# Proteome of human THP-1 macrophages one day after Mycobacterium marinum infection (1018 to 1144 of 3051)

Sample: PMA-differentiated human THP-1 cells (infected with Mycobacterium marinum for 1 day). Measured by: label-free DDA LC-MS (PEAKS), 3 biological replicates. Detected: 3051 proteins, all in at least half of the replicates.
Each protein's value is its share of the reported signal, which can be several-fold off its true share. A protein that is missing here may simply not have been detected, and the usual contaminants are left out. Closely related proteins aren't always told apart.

{"Rank": 1018, "Gene": "PLAUR", "Protein id": "Q03405", "Name": "Urokinase plasminogen activator surface receptor", "Abundance (ppm)": 97}
{"Rank": 1019, "Gene": "H1-0", "Protein id": "P07305", "Name": "Histone H1.0", "Abundance (ppm)": 97}
{"Rank": 1020, "Gene": "RSU1", "Protein id": "Q15404", "Name": "Ras suppressor protein 1", "Abundance (ppm)": 97}
{"Rank": 1021, "Gene": "LSP1", "Protein id": "P33241", "Name": "Lymphocyte-specific protein 1", "Abundance (ppm)": 96}
{"Rank": 1022, "Gene": "CARS1", "Protein id": "P49589", "Name": "Cysteine--tRNA ligase, cytoplasmic", "Abundance (ppm)": 96}
{"Rank": 1023, "Gene": "LBR", "Protein id": "Q14739", "Name": "Delta(14)-sterol reductase LBR", "Abundance (ppm)": 96}
{"Rank": 1024, "Gene": "ATP6V0D1", "Protein id": "P61421", "Name": "V-type proton ATPase subunit d 1", "Abundance (ppm)": 96}
{"Rank": 1025, "Gene": "EEA1", "Protein id": "Q15075", "Name": "Early endosome antigen 1", "Abundance (ppm)": 96}
{"Rank": 1026, "Gene": "LYPLA2", "Protein id": "O95372", "Name": "Acyl-protein thioesterase 2", "Abundance (ppm)": 96}
{"Rank": 1027, "Gene": "ADPGK", "Protein id": "Q9BRR6", "Name": "ADP-dependent glucokinase", "Abundance (ppm)": 95}
{"Rank": 1028, "Gene": "NMT1", "Protein id": "P30419", "Name": "Glycylpeptide N-tetradecanoyltransferase 1", "Abundance (ppm)": 95}
{"Rank": 1029, "Gene": "NUCB2", "Protein id": "P80303", "Name": "Nucleobindin-2", "Abundance (ppm)": 95}
{"Rank": 1030, "Gene": "NDUFA8", "Protein id": "P51970", "Name": "NADH dehydrogenase [ubiquinone] 1 alpha subcomplex subunit 8", "Abundance (ppm)": 95}
{"Rank": 1031, "Gene": "ARHGAP17", "Protein id": "Q68EM7", "Name": "Rho GTPase-activating protein 17", "Abundance (ppm)": 95}
{"Rank": 1032, "Gene": "DAD1", "Protein id": "P61803", "Name": "Dolichyl-diphosphooligosaccharide--protein glycosyltransferase subunit DAD1", "Abundance (ppm)": 94}
{"Rank": 1033, "Gene": "SRRT", "Protein id": "Q9BXP5", "Name": "Serrate RNA effector molecule homolog", "Abundance (ppm)": 94}
{"Rank": 1034, "Gene": "ITGB7", "Protein id": "P26010", "Name": "Integrin beta-7", "Abundance (ppm)": 94}
{"Rank": 1035, "Gene": "GNAI3", "Protein id": "P08754", "Name": "Guanine nucleotide-binding protein G(i) subunit alpha-3", "Abundance (ppm)": 94}
{"Rank": 1036, "Gene": "PTPRE", "Protein id": "P23469", "Name": "Receptor-type tyrosine-protein phosphatase epsilon", "Abundance (ppm)": 94}
{"Rank": 1037, "Gene": "DDX3X", "Protein id": "O00571", "Name": "ATP-dependent RNA helicase DDX3X", "Abundance (ppm)": 94}
{"Rank": 1038, "Gene": "IL1RN", "Protein id": "P18510", "Name": "Interleukin-1 receptor antagonist protein", "Abundance (ppm)": 93}
{"Rank": 1039, "Gene": "DNAJA2", "Protein id": "O60884", "Name": "DnaJ homolog subfamily A member 2", "Abundance (ppm)": 93}
{"Rank": 1040, "Gene": "PFDN5", "Protein id": "Q99471", "Name": "Prefoldin subunit 5", "Abundance (ppm)": 93}
{"Rank": 1041, "Gene": "SRP9", "Protein id": "P49458", "Name": "Signal recognition particle 9 kDa protein", "Abundance (ppm)": 93}
{"Rank": 1042, "Gene": "CHORDC1", "Protein id": "Q9UHD1", "Name": "Cysteine and histidine-rich domain-containing protein 1", "Abundance (ppm)": 93}
{"Rank": 1043, "Gene": "RUVBL2", "Protein id": "Q9Y230", "Name": "RuvB-like 2", "Abundance (ppm)": 93}
{"Rank": 1044, "Gene": "CBR1", "Protein id": "P16152", "Name": "Carbonyl reductase [NADPH] 1", "Abundance (ppm)": 93}
{"Rank": 1045, "Gene": "STT3B", "Protein id": "Q8TCJ2", "Name": "Dolichyl-diphosphooligosaccharide--protein glycosyltransferase subunit STT3B", "Abundance (ppm)": 93}
{"Rank": 1046, "Gene": "USP15", "Protein id": "Q9Y4E8", "Name": "Ubiquitin carboxyl-terminal hydrolase 15", "Abundance (ppm)": 92}
{"Rank": 1047, "Gene": "PPP1CA", "Protein id": "P62136", "Name": "Serine/threonine-protein phosphatase PP1-alpha catalytic subunit", "Abundance (ppm)": 92}
{"Rank": 1048, "Gene": "USP7", "Protein id": "Q93009", "Name": "Ubiquitin carboxyl-terminal hydrolase 7", "Abundance (ppm)": 92}
{"Rank": 1049, "Gene": "ADSL", "Protein id": "P30566", "Name": "Adenylosuccinate lyase", "Abundance (ppm)": 92}
{"Rank": 1050, "Gene": "CIRBP", "Protein id": "Q14011", "Name": "Cold-inducible RNA-binding protein", "Abundance (ppm)": 92}
{"Rank": 1051, "Gene": "FKBP3", "Protein id": "Q00688", "Name": "Peptidyl-prolyl cis-trans isomerase FKBP3", "Abundance (ppm)": 91}
{"Rank": 1052, "Gene": "SAMD9L", "Protein id": "Q8IVG5", "Name": "Sterile alpha motif domain-containing protein 9-like", "Abundance (ppm)": 91}
{"Rank": 1053, "Gene": "ATP5MK", "Protein id": "Q96IX5", "Name": "ATP synthase F(0) complex subunit k, mitochondrial", "Abundance (ppm)": 91}
{"Rank": 1054, "Gene": "SPAG9", "Protein id": "O60271", "Name": "C-Jun-amino-terminal kinase-interacting protein 4", "Abundance (ppm)": 91}
{"Rank": 1055, "Gene": "TOMM22", "Protein id": "Q9NS69", "Name": "Mitochondrial import receptor subunit TOM22 homolog", "Abundance (ppm)": 91}
{"Rank": 1056, "Gene": "RUFY1", "Protein id": "Q96T51", "Name": "RUN and FYVE domain-containing protein 1", "Abundance (ppm)": 91}
{"Rank": 1057, "Gene": "PPCS", "Protein id": "Q9HAB8", "Name": "Phosphopantothenate--cysteine ligase", "Abundance (ppm)": 91}
{"Rank": 1058, "Gene": "HEBP2", "Protein id": "Q9Y5Z4", "Name": "Heme-binding protein 2", "Abundance (ppm)": 91}
{"Rank": 1059, "Gene": "PITPNB", "Protein id": "P48739", "Name": "Phosphatidylinositol transfer protein beta isoform", "Abundance (ppm)": 91}
{"Rank": 1060, "Gene": "NIBAN1", "Protein id": "Q9BZQ8", "Name": "Protein Niban 1", "Abundance (ppm)": 91}
{"Rank": 1061, "Gene": "API5", "Protein id": "Q9BZZ5", "Name": "Apoptosis inhibitor 5", "Abundance (ppm)": 91}
{"Rank": 1062, "Gene": "AP1G1", "Protein id": "O43747", "Name": "AP-1 complex subunit gamma-1", "Abundance (ppm)": 90}
{"Rank": 1063, "Gene": "BLVRA", "Protein id": "P53004", "Name": "Biliverdin reductase A", "Abundance (ppm)": 90}
{"Rank": 1064, "Gene": "GET3", "Protein id": "O43681", "Name": "ATPase GET3", "Abundance (ppm)": 90}
{"Rank": 1065, "Gene": "SPCS1", "Protein id": "Q9Y6A9", "Name": "Signal peptidase complex subunit 1", "Abundance (ppm)": 90}
{"Rank": 1066, "Gene": "P3H1", "Protein id": "Q32P28", "Name": "Prolyl 3-hydroxylase 1", "Abundance (ppm)": 90}
{"Rank": 1067, "Gene": "MCM5", "Protein id": "P33992", "Name": "DNA replication licensing factor MCM5", "Abundance (ppm)": 90}
{"Rank": 1068, "Gene": "MYCBP", "Protein id": "Q99417", "Name": "c-Myc-binding protein", "Abundance (ppm)": 90}
{"Rank": 1069, "Gene": "IMPA1", "Protein id": "P29218", "Name": "Inositol monophosphatase 1", "Abundance (ppm)": 90}
{"Rank": 1070, "Gene": "AGPS", "Protein id": "O00116", "Name": "Alkyldihydroxyacetonephosphate synthase, peroxisomal", "Abundance (ppm)": 90}
{"Rank": 1071, "Gene": "ASPH", "Protein id": "Q12797", "Name": "Aspartyl/asparaginyl beta-hydroxylase", "Abundance (ppm)": 90}
{"Rank": 1072, "Gene": "SEPTIN7", "Protein id": "Q16181", "Name": "Septin-7", "Abundance (ppm)": 89}
{"Rank": 1073, "Gene": "CAD", "Protein id": "P27708", "Name": "Multifunctional protein CAD", "Abundance (ppm)": 89}
{"Rank": 1074, "Gene": "SUCLG1", "Protein id": "P53597", "Name": "Succinate--CoA ligase [ADP/GDP-forming] subunit alpha, mitochondrial", "Abundance (ppm)": 89}
{"Rank": 1075, "Gene": "AKR1A1", "Protein id": "P14550", "Name": "Aldo-keto reductase family 1 member A1", "Abundance (ppm)": 89}
{"Rank": 1076, "Gene": "MCM2", "Protein id": "P49736", "Name": "DNA replication licensing factor MCM2", "Abundance (ppm)": 88}
{"Rank": 1077, "Gene": "PPP2R2A", "Protein id": "P63151", "Name": "Serine/threonine-protein phosphatase 2A 55 kDa regulatory subunit B alpha isoform", "Abundance (ppm)": 88}
{"Rank": 1078, "Gene": "TES", "Protein id": "Q9UGI8", "Name": "Testin", "Abundance (ppm)": 88}
{"Rank": 1079, "Gene": "CERS2", "Protein id": "Q96G23", "Name": "Ceramide synthase 2", "Abundance (ppm)": 88}
{"Rank": 1080, "Gene": "NOP2", "Protein id": "P46087", "Name": "28S rRNA (cytosine(4447)-C(5))-methyltransferase", "Abundance (ppm)": 88}
{"Rank": 1081, "Gene": "PRMT1", "Protein id": "Q99873", "Name": "Protein arginine N-methyltransferase 1", "Abundance (ppm)": 87}
{"Rank": 1082, "Gene": "APEH", "Protein id": "P13798", "Name": "Acylamino-acid-releasing enzyme", "Abundance (ppm)": 87}
{"Rank": 1083, "Gene": "ACTR1A", "Protein id": "P61163", "Name": "Alpha-centractin", "Abundance (ppm)": 87}
{"Rank": 1084, "Gene": "MCM4", "Protein id": "P33991", "Name": "DNA replication licensing factor MCM4", "Abundance (ppm)": 87}
{"Rank": 1085, "Gene": "SUN2", "Protein id": "Q9UH99", "Name": "SUN domain-containing protein 2", "Abundance (ppm)": 87}
{"Rank": 1086, "Gene": "PFAS", "Protein id": "O15067", "Name": "Phosphoribosylformylglycinamidine synthase", "Abundance (ppm)": 86}
{"Rank": 1087, "Gene": "ARL6IP5", "Protein id": "O75915", "Name": "PRA1 family protein 3", "Abundance (ppm)": 86}
{"Rank": 1088, "Gene": "COPE", "Protein id": "O14579", "Name": "Coatomer subunit epsilon", "Abundance (ppm)": 86}
{"Rank": 1089, "Gene": "INPPL1", "Protein id": "O15357", "Name": "Phosphatidylinositol 3,4,5-trisphosphate 5-phosphatase 2", "Abundance (ppm)": 86}
{"Rank": 1090, "Gene": "SRM", "Protein id": "P19623", "Name": "Spermidine synthase", "Abundance (ppm)": 86}
{"Rank": 1091, "Gene": "RCC2", "Protein id": "Q9P258", "Name": "Protein RCC2", "Abundance (ppm)": 85}
{"Rank": 1092, "Gene": "TRAFD1", "Protein id": "O14545", "Name": "TRAF-type zinc finger domain-containing protein 1", "Abundance (ppm)": 85}
{"Rank": 1093, "Gene": "PRMT5", "Protein id": "O14744", "Name": "Protein arginine N-methyltransferase 5", "Abundance (ppm)": 85}
{"Rank": 1094, "Gene": "IPO5", "Protein id": "O00410", "Name": "Importin-5", "Abundance (ppm)": 85}
{"Rank": 1095, "Gene": "COPZ1", "Protein id": "P61923", "Name": "Coatomer subunit zeta-1", "Abundance (ppm)": 85}
{"Rank": 1096, "Gene": "IFI44", "Protein id": "Q8TCB0", "Name": "Interferon-induced protein 44", "Abundance (ppm)": 85}
{"Rank": 1097, "Gene": "TBL2", "Protein id": "Q9Y4P3", "Name": "Transducin beta-like protein 2", "Abundance (ppm)": 85}
{"Rank": 1098, "Gene": "BAG6", "Protein id": "P46379", "Name": "Large proline-rich protein BAG6", "Abundance (ppm)": 85}
{"Rank": 1099, "Gene": "DUSP23", "Protein id": "Q9BVJ7", "Name": "Dual specificity protein phosphatase 23", "Abundance (ppm)": 85}
{"Rank": 1100, "Gene": "CHMP4B", "Protein id": "Q9H444", "Name": "Charged multivesicular body protein 4b", "Abundance (ppm)": 85}
{"Rank": 1101, "Gene": "AP3D1", "Protein id": "O14617", "Name": "AP-3 complex subunit delta-1", "Abundance (ppm)": 84}
{"Rank": 1102, "Gene": "CNPY3", "Protein id": "Q9BT09", "Name": "Protein canopy homolog 3", "Abundance (ppm)": 84}
{"Rank": 1103, "Gene": "LAMP1", "Protein id": "P11279", "Name": "Lysosome-associated membrane glycoprotein 1", "Abundance (ppm)": 84}
{"Rank": 1104, "Gene": "CAPZA2", "Protein id": "P47755", "Name": "F-actin-capping protein subunit alpha-2", "Abundance (ppm)": 84}
{"Rank": 1105, "Gene": "SMC1A", "Protein id": "Q14683", "Name": "Structural maintenance of chromosomes protein 1A", "Abundance (ppm)": 84}
{"Rank": 1106, "Gene": "SWAP70", "Protein id": "Q9UH65", "Name": "Switch-associated protein 70", "Abundance (ppm)": 84}
{"Rank": 1107, "Gene": "OXCT1", "Protein id": "P55809", "Name": "Succinyl-CoA:3-ketoacid coenzyme A transferase 1, mitochondrial", "Abundance (ppm)": 84}
{"Rank": 1108, "Gene": "WASF2", "Protein id": "Q9Y6W5", "Name": "Actin-binding protein WASF2", "Abundance (ppm)": 84}
{"Rank": 1109, "Gene": "DLAT", "Protein id": "P10515", "Name": "Dihydrolipoyllysine-residue acetyltransferase component of pyruvate dehydrogenase complex, mitochondrial", "Abundance (ppm)": 84}
{"Rank": 1110, "Gene": "CMAS", "Protein id": "Q8NFW8", "Name": "N-acylneuraminate cytidylyltransferase", "Abundance (ppm)": 83}
{"Rank": 1111, "Gene": "PMPCA", "Protein id": "Q10713", "Name": "Mitochondrial-processing peptidase subunit alpha", "Abundance (ppm)": 83}
{"Rank": 1112, "Gene": "GRK2", "Protein id": "P25098", "Name": "Beta-adrenergic receptor kinase 1", "Abundance (ppm)": 83}
{"Rank": 1113, "Gene": "PLOD3", "Protein id": "O60568", "Name": "Multifunctional procollagen lysine hydroxylase and glycosyltransferase LH3", "Abundance (ppm)": 83}
{"Rank": 1114, "Gene": "CD276", "Protein id": "Q5ZPR3", "Name": "CD276 antigen", "Abundance (ppm)": 83}
{"Rank": 1115, "Gene": "SAR1A", "Protein id": "Q9NR31", "Name": "Small COPII coat GTPase SAR1A", "Abundance (ppm)": 83}
{"Rank": 1116, "Gene": "CUTA", "Protein id": "O60888", "Name": "Protein CutA", "Abundance (ppm)": 82}
{"Rank": 1117, "Gene": "SRSF9", "Protein id": "Q13242", "Name": "Serine/arginine-rich splicing factor 9", "Abundance (ppm)": 82}
{"Rank": 1118, "Gene": "HNRNPUL2", "Protein id": "Q1KMD3", "Name": "Heterogeneous nuclear ribonucleoprotein U-like protein 2", "Abundance (ppm)": 82}
{"Rank": 1119, "Gene": "LSM4", "Protein id": "Q9Y4Z0", "Name": "U6 snRNA-associated Sm-like protein LSm4", "Abundance (ppm)": 82}
{"Rank": 1120, "Gene": "STX12", "Protein id": "Q86Y82", "Name": "Syntaxin-12", "Abundance (ppm)": 82}
{"Rank": 1121, "Gene": "ERO1A", "Protein id": "Q96HE7", "Name": "ERO1-like protein alpha", "Abundance (ppm)": 82}
{"Rank": 1122, "Gene": "PDCD6", "Protein id": "O75340", "Name": "Programmed cell death protein 6", "Abundance (ppm)": 82}
{"Rank": 1123, "Gene": "BLMH", "Protein id": "Q13867", "Name": "Bleomycin hydrolase", "Abundance (ppm)": 82}
{"Rank": 1124, "Gene": "ATP5MF", "Protein id": "P56134", "Name": "ATP synthase F(0) complex subunit f, mitochondrial", "Abundance (ppm)": 82}
{"Rank": 1125, "Gene": "SUMF2", "Protein id": "Q8NBJ7", "Name": "Inactive C-alpha-formylglycine-generating enzyme 2", "Abundance (ppm)": 81}
{"Rank": 1126, "Gene": "SLIRP", "Protein id": "Q9GZT3", "Name": "SRA stem-loop-interacting RNA-binding protein, mitochondrial", "Abundance (ppm)": 81}
{"Rank": 1127, "Gene": "ATP6V1C1", "Protein id": "P21283", "Name": "V-type proton ATPase subunit C 1", "Abundance (ppm)": 81}
{"Rank": 1128, "Gene": "EIF3K", "Protein id": "Q9UBQ5", "Name": "Eukaryotic translation initiation factor 3 subunit K", "Abundance (ppm)": 81}
{"Rank": 1129, "Gene": "DDX46", "Protein id": "Q7L014", "Name": "Probable ATP-dependent RNA helicase DDX46", "Abundance (ppm)": 81}
{"Rank": 1130, "Gene": "TRIM22", "Protein id": "Q8IYM9", "Name": "E3 ubiquitin-protein ligase TRIM22", "Abundance (ppm)": 81}
{"Rank": 1131, "Gene": "ARHGAP45", "Protein id": "Q92619", "Name": "Rho GTPase-activating protein 45", "Abundance (ppm)": 80}
{"Rank": 1132, "Gene": "POR", "Protein id": "P16435", "Name": "NADPH--cytochrome P450 reductase", "Abundance (ppm)": 80}
{"Rank": 1133, "Gene": "ACP1", "Protein id": "P24666", "Name": "Low molecular weight phosphotyrosine protein phosphatase", "Abundance (ppm)": 80}
{"Rank": 1134, "Gene": "AP3B1", "Protein id": "O00203", "Name": "AP-3 complex subunit beta-1", "Abundance (ppm)": 80}
{"Rank": 1135, "Gene": "NAGK", "Protein id": "Q9UJ70", "Name": "N-acetyl-D-glucosamine kinase", "Abundance (ppm)": 80}
{"Rank": 1136, "Gene": "SAP18", "Protein id": "O00422", "Name": "Histone deacetylase complex subunit SAP18", "Abundance (ppm)": 80}
{"Rank": 1137, "Gene": "ETF1", "Protein id": "P62495", "Name": "Eukaryotic peptide chain release factor subunit 1", "Abundance (ppm)": 80}
{"Rank": 1138, "Gene": "CAST", "Protein id": "P20810", "Name": "Calpastatin", "Abundance (ppm)": 80}
{"Rank": 1139, "Gene": "DPP7", "Protein id": "Q9UHL4", "Name": "Dipeptidyl peptidase 2", "Abundance (ppm)": 80}
{"Rank": 1140, "Gene": "EDC4", "Protein id": "Q6P2E9", "Name": "Enhancer of mRNA-decapping protein 4", "Abundance (ppm)": 80}
{"Rank": 1141, "Gene": "UROD", "Protein id": "P06132", "Name": "Uroporphyrinogen decarboxylase", "Abundance (ppm)": 79}
{"Rank": 1142, "Gene": "GBP2", "Protein id": "P32456", "Name": "Guanylate-binding protein 2", "Abundance (ppm)": 79}
{"Rank": 1143, "Gene": "SLC25A24", "Protein id": "Q6NUK1", "Name": "Mitochondrial adenyl nucleotide antiporter SLC25A24", "Abundance (ppm)": 79}
{"Rank": 1144, "Gene": "CD109", "Protein id": "Q6YHK3", "Name": "CD109 antigen", "Abundance (ppm)": 79}